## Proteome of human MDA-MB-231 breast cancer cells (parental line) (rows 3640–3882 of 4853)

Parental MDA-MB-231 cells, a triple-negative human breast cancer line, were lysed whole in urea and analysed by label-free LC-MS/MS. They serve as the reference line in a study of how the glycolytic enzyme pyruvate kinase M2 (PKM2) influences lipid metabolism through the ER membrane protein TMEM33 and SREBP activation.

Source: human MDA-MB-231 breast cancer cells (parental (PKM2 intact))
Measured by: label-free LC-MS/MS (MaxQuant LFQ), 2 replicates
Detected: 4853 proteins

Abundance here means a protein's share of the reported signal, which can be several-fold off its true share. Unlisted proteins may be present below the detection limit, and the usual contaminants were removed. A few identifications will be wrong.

rank	gene_name	accession	protein_name	share (ppm)
3640	ZDHHC5	Q9C0B5	Palmitoyltransferase ZDHHC5	8.9
3641	TOX4/TOX3	O94842	TOX high mobility group box family member 4	8.9
3642	PARD6B	Q9BYG5	Partitioning defective 6 homolog beta	8.9
3643	CA13	Q8N1Q1	Carbonic anhydrase 13	8.9
3644	NBR1	Q14596	Next to BRCA1 gene 1 protein	8.9
3645	ARHGAP12	Q8IWW6	Rho GTPase-activating protein 12	8.8
3646	AP1S1	P61966	AP-1 complex subunit sigma-1A	8.8
3647	SLC35E1	Q96K37	Solute carrier family 35 member E1	8.8
3648	DKK1	O94907	Dickkopf-related protein 1	8.8
3649	MIA2	Q96PC5	Melanoma inhibitory activity protein 2	8.8
3650	PLCH1	Q4KWH8	1-phosphatidylinositol 4,5-bisphosphate phosphodiesterase eta-1	8.8
3651	GPSM3	Q9Y4H4	G-protein-signaling modulator 3	8.8
3652	CALB2/CALB1	P22676	Calretinin	8.8
3653	DHX33	Q9H6R0	ATP-dependent RNA helicase DHX33	8.8
3654	MAPKAPK2	P49137	MAP kinase-activated protein kinase 2	8.8
3655	MTARC2	Q969Z3	Mitochondrial amidoxime reducing component 2	8.8
3656	SLC44A1	Q8WWI5	Choline transporter-like protein 1	8.8
3657	FNBP4	Q8N3X1	Formin-binding protein 4	8.7
3658	AFAP1	Q8N556	Actin filament-associated protein 1	8.7
3659	SRGN	P10124	Serglycin	8.7
3660	TRRAP	Q9Y4A5	Transformation/transcription domain-associated protein	8.7
3661	ANO10	Q9NW15	Anoctamin-10	8.7
3662	SRC	P12931	Proto-oncogene tyrosine-protein kinase Src	8.7
3663	TRUB1	Q8WWH5	Pseudouridylate synthase TRUB1	8.7
3664	ARHGAP35	Q9NRY4	Rho GTPase-activating protein 35	8.7
3665	ZFC3H1	O60293	Zinc finger C3H1 domain-containing protein	8.7
3666	PAXX	Q9BUH6	Protein PAXX	8.7
3667	CMC1	Q7Z7K0	COX assembly mitochondrial protein homolog	8.7
3668	ZNF384	Q8TF68	Zinc finger protein 384	8.7
3669	PPM1B	O75688	Protein phosphatase 1B	8.6
3670	MMUT	P22033	Methylmalonyl-CoA mutase, mitochondrial	8.6
3671	NUDT2	P50583	Bis(5'-nucleosyl)-tetraphosphatase [asymmetrical]	8.6
3672	JMJD1C	Q15652	Probable JmjC domain-containing histone demethylation protein 2C	8.6
3673	DERPC	P0CG12	Decreased expression in renal and prostate cancer protein	8.6
3674	GBP2	P32456	Guanylate-binding protein 2	8.6
3675	NOL8	Q76FK4	Nucleolar protein 8	8.6
3676	RANBP9	Q96S59	Ran-binding protein 9	8.6
3677	ANKLE2	Q86XL3	Ankyrin repeat and LEM domain-containing protein 2	8.6
3678	PANK2	Q9BZ23	Pantothenate kinase 2, mitochondrial	8.6
3679	PDXP	Q96GD0	Chronophin	8.6
3680	TMUB2	Q71RG4	Transmembrane and ubiquitin-like domain-containing protein 2	8.6
3681	GPATCH4	Q5T3I0	G patch domain-containing protein 4	8.6
3682	RRAGA/RRAGB	Q7L523	Ras-related GTP-binding protein A	8.5
3683	QPCTL	Q9NXS2	Glutaminyl-peptide cyclotransferase-like protein	8.5
3684	LSM1	O15116	U6 snRNA-associated Sm-like protein LSm1	8.5
3685	ERAL1	O75616	GTPase Era, mitochondrial	8.5
3686	UBL4A	P11441	Ubiquitin-like protein 4A	8.5
3687	DGUOK	Q16854	Deoxyguanosine kinase, mitochondrial	8.5
3688	TUBGCP3	Q96CW5	Gamma-tubulin complex component 3	8.5
3689	GPHN	Q9NQX3	Gephyrin	8.4
3690	NIPSNAP3A	Q9UFN0	Protein NipSnap homolog 3A	8.4
3691	DHRS1	Q96LJ7	Dehydrogenase/reductase SDR family member 1	8.4
3692	SSU72	Q9NP77	RNA polymerase II subunit A C-terminal domain phosphatase SSU72	8.4
3693	CFAP20	Q9Y6A4	Cilia- and flagella-associated protein 20	8.4
3694	ARL8A	Q96BM9	ADP-ribosylation factor-like protein 8A	8.3
3695	TRAPPC6B	Q86SZ2	Trafficking protein particle complex subunit 6B	8.3
3696	ITSN2	Q9NZM3	Intersectin-2	8.3
3697	VCPIP1	Q96JH7	Deubiquitinating protein VCPIP1	8.3
3698	GRID1	Q9ULK0	Glutamate receptor ionotropic, delta-1	8.3
3699	CLCC1	Q96S66	Chloride channel CLIC-like protein 1	8.3
3700	INTS14	Q96SY0	Integrator complex subunit 14	8.3
3701	RPS6KB2/RPS6KB1	Q9UBS0	Ribosomal protein S6 kinase beta-2	8.2
3702	ZFAND1	Q8TCF1	AN1-type zinc finger protein 1	8.2
3703	FMNL2	Q96PY5	Formin-like protein 2	8.2
3704	PRAF2	O60831	PRA1 family protein 2	8.2
3705	DNASE2	O00115	Deoxyribonuclease-2-alpha	8.2
3706	SNAP29	O95721	Synaptosomal-associated protein 29	8.2
3707	FAM210A	Q96ND0	Protein FAM210A	8.2
3708	HERC2	O95714	E3 ubiquitin-protein ligase HERC2	8.2
3709	POLR1H	Q9P1U0	DNA-directed RNA polymerase I subunit RPA12	8.2
3710	MT-CO3	P00414	Cytochrome c oxidase subunit 3	8.1
3711	BAZ2B	Q9UIF8	Bromodomain adjacent to zinc finger domain protein 2B	8.1
3712	NSD2	O96028	Histone-lysine N-methyltransferase NSD2	8.1
3713	ABCB7	O75027	Iron-sulfur clusters transporter ABCB7, mitochondrial	8.1
3714	RIN2	Q8WYP3	Ras and Rab interactor 2	8.1
3715	ANAPC5	Q9UJX4	Anaphase-promoting complex subunit 5	8.1
3716	TBC1D4	O60343	TBC1 domain family member 4	8.1
3717	EPB41	P11171	Protein 4.1	8.1
3718	RCN3	Q96D15	Reticulocalbin-3	8.1
3719	GLE1	Q53GS7	mRNA export factor GLE1	8.1
3720	NBN	O60934	Nibrin	8.1
3721	CSGALNACT2	Q8N6G5	Chondroitin sulfate N-acetylgalactosaminyltransferase 2	8.1
3722	DNAJC1	Q96KC8	DnaJ homolog subfamily C member 1	8.1
3723	CDC34	P49427	Ubiquitin-conjugating enzyme E2 R1	8.1
3724	P2RX4	Q99571	P2X purinoceptor 4	8.1
3725	AFF4	Q9UHB7	AF4/FMR2 family member 4	8.1
3726	ATRN	O75882	Attractin	8
3727	FCHO2	Q0JRZ9	F-BAR domain only protein 2	8
3728	SLMAP	Q14BN4	Sarcolemmal membrane-associated protein	8
3729	PAAF1	Q9BRP4	Proteasomal ATPase-associated factor 1	8
3730	APOBEC3B	Q9UH17	DNA dC->dU-editing enzyme APOBEC-3B	8
3731	SAR1B	Q9Y6B6	Small COPII coat GTPase SAR1B	8
3732	ANKS1A	Q92625	Ankyrin repeat and SAM domain-containing protein 1A	8
3733	UNG	P13051	Uracil-DNA glycosylase	8
3734	HPF1	Q9NWY4	Histone PARylation factor 1	8
3735	CENPB	P07199	Major centromere autoantigen B	8
3736	KAT7	O95251	Histone acetyltransferase KAT7	8
3737	TBC1D10B	Q4KMP7	TBC1 domain family member 10B	8
3738	TBC1D9B	Q66K14	TBC1 domain family member 9B	7.9
3739	MPZL1	O95297	Myelin protein zero-like protein 1	7.9
3740	CHTF18	Q8WVB6	Chromosome transmission fidelity protein 18 homolog	7.9
3741	CDC42EP1	Q00587	Cdc42 effector protein 1	7.9
3742	DLGAP5	Q15398	Disks large-associated protein 5	7.9
3743	TRIM21	P19474	E3 ubiquitin-protein ligase TRIM21	7.9
3744	SETD3	Q86TU7	Actin-histidine N-methyltransferase	7.9
3745	WDR45B	Q5MNZ6	WD repeat domain phosphoinositide-interacting protein 3	7.9
3746	CAAP1	Q9H8G2	Caspase activity and apoptosis inhibitor 1	7.9
3747	FCF1	Q9Y324	rRNA-processing protein FCF1 homolog	7.9
3748	ITPR1	Q14643	Inositol 1,4,5-trisphosphate-gated calcium channel ITPR1	7.9
3749	ZNF787	Q6DD87	Zinc finger protein 787	7.9
3750	NMNAT1	Q9HAN9	Nicotinamide/nicotinic acid mononucleotide adenylyltransferase 1	7.8
3751	SELENOI	Q9C0D9	Ethanolaminephosphotransferase 1	7.8
3752	NOG	Q13253	Noggin	7.8
3753	CDK2AP1/CDK2AP2	O14519	Cyclin-dependent kinase 2-associated protein 1	7.8
3754	CHMP7	Q8WUX9	Charged multivesicular body protein 7	7.8
3755	KCTD12	Q96CX2	BTB/POZ domain-containing protein KCTD12	7.8
3756	RND3	P61587	Rho-related GTP-binding protein RhoE	7.8
3757	SCPEP1	Q9HB40	Retinoid-inducible serine carboxypeptidase	7.8
3758	RAB9A	P51151	Ras-related protein Rab-9A	7.7
3759	SMAP1	Q8IYB5	Stromal membrane-associated protein 1	7.7
3760	NKAP	Q8N5F7	NF-kappa-B-activating protein	7.7
3761	DBR1	Q9UK59	Lariat debranching enzyme	7.7
3762	PLPBP	O94903	Pyridoxal phosphate homeostasis protein	7.7
3763	INTS12	Q96CB8	Integrator complex subunit 12	7.7
3764	BRD3	Q15059	Bromodomain-containing protein 3	7.7
3765	RICTOR	Q6R327	Rapamycin-insensitive companion of mTOR	7.7
3766	GJA1	P17302	Gap junction alpha-1 protein	7.7
3767	POU2F1/POU2F2/POU2F3	P14859	POU domain, class 2, transcription factor 1	7.7
3768	HLA-E	P13747	HLA class I histocompatibility antigen, alpha chain E	7.7
3769	PLEKHB2	Q96CS7	Pleckstrin homology domain-containing family B member 2	7.7
3770	CHMP3	Q9Y3E7	Charged multivesicular body protein 3	7.6
3771	ITGA1	P56199	Integrin alpha-1	7.6
3772	TYSND1	Q2T9J0	Peroxisomal leader peptide-processing protease	7.6
3773	PRCP	P42785	Lysosomal Pro-X carboxypeptidase	7.6
3774	SMG8	Q8ND04	Nonsense-mediated mRNA decay factor SMG8	7.6
3775	REXO4	Q9GZR2	RNA exonuclease 4	7.6
3776	MYO18A	Q92614	Unconventional myosin-XVIIIa	7.6
3777	MRPL55	Q7Z7F7	Large ribosomal subunit protein mL55	7.6
3778	ADAM8	P78325	Disintegrin and metalloproteinase domain-containing protein 8	7.6
3779	BOLA3	Q53S33	BolA-like protein 3	7.6
3780	ORMDL3	Q8N138	ORM1-like protein 3	7.6
3781	HMGN5	P82970	High mobility group nucleosome-binding domain-containing protein 5	7.6
3782	NARS2	Q96I59	Asparaginyl-tRNA synthetase	7.6
3783	OXCT1	P55809	Succinyl-CoA:3-ketoacid coenzyme A transferase 1, mitochondrial	7.5
3784	FNTB	P49356	Protein farnesyltransferase subunit beta	7.5
3785	SCOC	Q9UIL1	Short coiled-coil protein	7.5
3786	MYL9	P24844	Myosin regulatory light polypeptide 9	7.5
3787	CDYL	Q9Y232	Chromodomain Y-like protein	7.5
3788	THEM4	Q5T1C6	Acyl-coenzyme A thioesterase THEM4	7.5
3789	KRAS	P01116	GTPase KRas	7.5
3790	SPTY2D1	Q68D10	Protein SPT2 homolog	7.5
3791	NT5DC2	Q9H857	5'-nucleotidase domain-containing protein 2	7.5
3792	INIP	Q9NRY2	SOSS complex subunit C	7.5
3793	SRA1	Q9HD15	Steroid receptor RNA activator 1	7.5
3794	CYBA	P13498	Cytochrome b-245 light chain	7.4
3795	ADGRF5	Q8IZF2	Adhesion G protein-coupled receptor F5	7.4
3796	ZNF330	Q9Y3S2	Zinc finger protein 330	7.4
3797	ECT2	Q9H8V3	Protein ECT2	7.4
3798	SLC30A1	Q9Y6M5	Proton-coupled zinc antiporter SLC30A1	7.4
3799	HSPA13	P48723	Heat shock 70 kDa protein 13	7.4
3800	TELO2	Q9Y4R8	Telomere length regulation protein TEL2 homolog	7.4
3801	BECN1	Q14457	Beclin-1	7.4
3802	POMGNT1	Q8WZA1	Protein O-linked-mannose beta-1,2-N-acetylglucosaminyltransferase 1	7.4
3803	TWSG1	Q9GZX9	Twisted gastrulation protein homolog 1	7.4
3804	ATP6AP1	Q15904	V-type proton ATPase subunit S1	7.4
3805	TASOR	Q9UK61	Protein TASOR	7.3
3806	DUS3L	Q96G46	tRNA-dihydrouridine(47) synthase [NAD(P)(+)]-like	7.3
3807	CC2D1B	Q5T0F9	Coiled-coil and C2 domain-containing protein 1B	7.3
3808	TRIM27	P14373	Zinc finger protein RFP	7.3
3809	COQ9	O75208	Ubiquinone biosynthesis protein COQ9, mitochondrial	7.3
3810	HLTF	Q14527	Helicase-like transcription factor	7.3
3811	MRPS15	P82914	Small ribosomal subunit protein uS15m	7.3
3812	NDUFB6	O95139	NADH dehydrogenase [ubiquinone] 1 beta subcomplex subunit 6	7.3
3813	GNAQ	P50148	Guanine nucleotide-binding protein G(q) subunit alpha	7.3
3814	CCNT1	O60563	Cyclin-T1	7.2
3815	SFXN2	Q96NB2	Sideroflexin-2	7.2
3816	SLC20A1	Q8WUM9	Sodium-dependent phosphate transporter 1	7.2
3817	SNF8	Q96H20	Vacuolar-sorting protein SNF8	7.2
3818	ZNF462	Q96JM2	Zinc finger protein 462	7.2
3819	TMEM41A	Q96HV5	Transmembrane protein 41A	7.2
3820	MEAF6	Q9HAF1	Chromatin modification-related protein MEAF6	7.2
3821	RASAL2	Q9UJF2	Ras GTPase-activating protein nGAP	7.2
3822	NCK1	P16333	SH2/SH3 adapter protein NCK1	7.2
3823	MRPS33	Q9Y291	Small ribosomal subunit protein mS33	7.2
3824	TOM1L2	Q6ZVM7	TOM1-like protein 2	7.2
3825	POLR2L	P62875	DNA-directed RNA polymerases I, II, and III subunit RPABC5	7.2
3826	TCAF2	A6NFQ2	TRPM8 channel-associated factor 2	7.1
3827	PDLIM2	Q96JY6	PDZ and LIM domain protein 2	7.1
3828	VEZF1	Q14119	Vascular endothelial zinc finger 1	7.1
3829	MTA3	Q9BTC8	Metastasis-associated protein MTA3	7.1
3830	NOP9	Q86U38	Nucleolar protein 9	7.1
3831	RPS6KA3	P51812	Ribosomal protein S6 kinase alpha-3	7.1
3832	HELZ2	Q9BYK8	3'-5' exoribonuclease HELZ2	7.1
3833	PLK1	P53350	Serine/threonine-protein kinase PLK1	7.1
3834	URB1	O60287	Nucleolar pre-ribosomal-associated protein 1	7
3835	BNIP1	Q12981	Vesicle transport protein SEC20	7
3836	ABHD16A	O95870	Phosphatidylserine lipase ABHD16A	7
3837	PARD3	Q8TEW0	Partitioning defective 3 homolog	7
3838	GINS3	Q9BRX5	DNA replication complex GINS protein PSF3	7
3839	HACL1	Q9UJ83	2-hydroxyacyl-CoA lyase 1	7
3840	SDE2	Q6IQ49	Splicing regulator SDE2	7
3841	MBLAC2	Q68D91	Acyl-coenzyme A thioesterase MBLAC2	7
3842	GGA1	Q9UJY5	ADP-ribosylation factor-binding protein GGA1	7
3843	TMED3	Q9Y3Q3	Transmembrane emp24 domain-containing protein 3	7
3844	MSTO1	Q9BUK6	Protein misato homolog 1	7
3845	MIER1	Q8N108	Mesoderm induction early response protein 1	7
3846	CBX8	Q9HC52	Chromobox protein homolog 8	7
3847	DNAJC21	Q5F1R6	DnaJ homolog subfamily C member 21	6.9
3848	LRRC20	Q8TCA0	Leucine-rich repeat-containing protein 20	6.9
3849	INTS6	Q9UL03	Integrator complex subunit 6	6.9
3850	MRM3	Q9HC36	rRNA methyltransferase 3, mitochondrial	6.9
3851	CETN3	O15182	Centrin-3	6.9
3852	GK/GK3	P32189	Glycerol kinase	6.9
3853	MEF2D	Q14814	Myocyte-specific enhancer factor 2D	6.9
3854	GTF3C2	Q8WUA4	General transcription factor 3C polypeptide 2	6.9
3855	SMARCAD1	Q9H4L7	SWI/SNF-related matrix-associated actin-dependent regulator of chromatin subfamily A containing DEAD/H box 1	6.9
3856	CNTNAP1	P78357	Contactin-associated protein 1	6.9
3857	DNAJB6	O75190	DnaJ homolog subfamily B member 6	6.9
3858	TGFBR2	P37173	TGF-beta receptor type-2	6.9
3859	ELP2	Q6IA86	Elongator complex protein 2	6.8
3860	TMBIM1	Q969X1	Protein lifeguard 3	6.8
3861	TIMP1	P01033	Metalloproteinase inhibitor 1	6.8
3862	VPS16	Q9H269	Vacuolar protein sorting-associated protein 16 homolog	6.8
3863	STAT2	P52630	Signal transducer and activator of transcription 2	6.8
3864	VEZT	Q9HBM0	Vezatin	6.8
3865	PPFIA1	Q13136	Liprin-alpha-1	6.8
3866	PRSS23	O95084	Serine protease 23	6.8
3867	PNKD	Q8N490	Probable thioesterase PNKD	6.8
3868	PGM5	Q15124	Phosphoglucomutase-like protein 5	6.8
3869	ASF1A	Q9Y294	Histone chaperone ASF1A	6.8
3870	PUDP	Q08623	Pseudouridine-5'-phosphatase	6.7
3871	RALGAPB	Q86X10	Ral GTPase-activating protein subunit beta	6.7
3872	TBC1D13	Q9NVG8	TBC1 domain family member 13	6.7
3873	SUDS3	Q9H7L9	Sin3 histone deacetylase corepressor complex component SDS3	6.7
3874	B3GAT3	O94766	Galactosylgalactosylxylosylprotein 3-beta-glucuronosyltransferase 3	6.7
3875	BPHL	Q86WA6	Serine hydrolase BPHL	6.7
3876	POLR2I	P36954	DNA-directed RNA polymerase II subunit RPB9	6.7
3877	XPNPEP3	Q9NQH7	Xaa-Pro aminopeptidase 3	6.7
3878	COMMD8	Q9NX08	COMM domain-containing protein 8	6.7
3879	SEMA4B	Q9NPR2	Semaphorin-4B	6.6
3880	TMX4	Q9H1E5	Thioredoxin-related transmembrane protein 4	6.6
3881	CASP8	Q14790	Caspase-8	6.6
3882	CA9	Q16790	Carbonic anhydrase 9	6.6